**TG 16:0_36:7**

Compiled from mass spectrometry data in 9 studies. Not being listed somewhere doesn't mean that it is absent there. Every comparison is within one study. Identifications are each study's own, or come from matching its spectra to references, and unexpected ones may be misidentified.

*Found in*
- blood plasma (Homo sapiens): 3 studies
- blood serum (Homo sapiens): 1 study
- umbilical cord blood plasma (Homo sapiens): 1 study
- A549 cells (Homo sapiens): 1 study
- bone marrow-derived macrophages (Mus musculus): 1 study
- liver (Mus musculus): 1 study
- white adipose tissue (Myotis lucifugus): 1 study

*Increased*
- acetylated LDL preload vs untreated — bone marrow-derived macrophages from male C57BL/6J mice — 6.5× (n=4)
- TLR2 ligand (48 h) vs untreated — bone marrow-derived macrophages from male C57BL/6J mice — 1.9× (n=4)
- TLR3 ligand (48 h) vs untreated — bone marrow-derived macrophages from male C57BL/6J mice — 20× (n=4)
- TLR4 ligand (48 h) vs untreated — bone marrow-derived macrophages from male C57BL/6J mice — 34× (n=4); this study has 5 more such comparisons
- TLR2 ligand (24 h) vs untreated — bone marrow-derived macrophages differentiated in culture from C57BL/6J mice — 1.6× (n=4)
- TLR3 ligand (24 h) vs untreated — bone marrow-derived macrophages differentiated in culture from C57BL/6J mice — 2.5× (n=4)
- TLR4 ligand (24 h) vs untreated — bone marrow-derived macrophages differentiated in culture from C57BL/6J mice — 3.3× (n=4)
- TLR9 ligand (24 h) vs untreated — bone marrow-derived macrophages differentiated in culture from C57BL/6J mice — 1.7× (n=4); this study has 5 more such comparisons
- TLR2 ligand (48 h) vs untreated, wild type — bone marrow-derived macrophages from C57BL/6J mice — 4.6× (n=4)
- TLR3 ligand (48 h) vs untreated, wild type — bone marrow-derived macrophages from C57BL/6J mice — 11× (n=3)
- TLR4 ligand (48 h) vs untreated, wild type — bone marrow-derived macrophages from C57BL/6J mice — 26× (n=4)
- TLR2 ligand (48 h) vs untreated, TRIF knockout — bone marrow-derived macrophages from C57BL/6J mice — 4.6× (n=4); this study has 2 more such comparisons
- TLR2 ligand (48 h) vs untreated — bone marrow-derived macrophages from C57BL/6J mice — 4.5× (n=4)
- TLR3 ligand (48 h) vs untreated — bone marrow-derived macrophages from C57BL/6J mice — 23× (n=4)
- TLR4 ligand (48 h) vs untreated — bone marrow-derived macrophages from C57BL/6J mice — 31× (n=4)
- TLR7 ligand (48 h) vs untreated — bone marrow-derived macrophages from C57BL/6J mice — 26× (n=4); this study has 2 more such comparisons
- interferon-beta vs untreated — bone marrow-derived macrophages from C57BL/6J mice, wild-type — 2.7× (n=4)
- interferon-gamma vs untreated — bone marrow-derived macrophages from C57BL/6J mice, wild-type — 2.4× (n=4)
- TLR3 ligand vs untreated — bone marrow-derived macrophages from C57BL/6J mice, wild-type — 11× (n=4)
- TLR4 ligand vs untreated — bone marrow-derived macrophages from C57BL/6J mice, wild-type — 20× (n=4); this study has 4 more such comparisons

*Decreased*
- doxycycline vs no doxycycline, luciferase construct — human A549 lung cancer cells with doxycycline-inducible NRF2 shRNA and rescue construct — 2× (n=4)